GSTU26, Glutathione S-transferase U26, Arabidopsis thaliana [Q9SHH8]

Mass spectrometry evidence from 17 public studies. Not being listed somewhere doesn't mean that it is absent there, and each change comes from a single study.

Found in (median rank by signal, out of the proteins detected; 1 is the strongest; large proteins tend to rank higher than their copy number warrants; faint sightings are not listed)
- root  #670 of 6600 (5 studies, 200 to 1300)
- seedling  #1700 of 5600 (6 studies, 1200 to 4100)
- shoot  #2100 of 5300 (2 studies, 1500 to 2600)
- whole plant  #2300 of 4900 (3 studies, 1200 to 6500)
- seed  #3800 of 7800 (1 study)

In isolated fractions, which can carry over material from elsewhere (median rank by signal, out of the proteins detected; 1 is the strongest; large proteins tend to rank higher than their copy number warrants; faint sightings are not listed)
- hypocotyl, cytosol  #510 of 2900 (1 study)
- seed, monosomes  #1600 of 5900 (1 study)

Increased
- Cvi-0 vs Col-0, imbibed seeds, monosomal fraction — seeds of Arabidopsis thaliana accession Cvi-0 vs seeds of Arabidopsis thaliana accession Col-0 — 2.8x (n=3)
- nitrogen starvation vs control with nitrogen — Arabidopsis thaliana Col-0 plants — 2x (n=4)
- nitrogen starvation vs control with nitrogen, in atg5 knockout — Arabidopsis thaliana plants — 2x (n=4)
- nitrogen starvation vs control with nitrogen, in atg7 knockout — Arabidopsis thaliana plants — 1.7x (n=4)
- nitrogen starvation vs control with nitrogen, in atg8 nine-gene mutant — Arabidopsis thaliana plants — 1.7x (n=4)

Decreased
- 72 h white light vs 0 h (etiolated) — whole seedlings of Arabidopsis thaliana Col-0 grown 3 days in the dark — 2.1x (n=3)
- 96 h white light vs 0 h (etiolated) — whole seedlings of Arabidopsis thaliana Col-0 grown 3 days in the dark — 2.9x (n=3)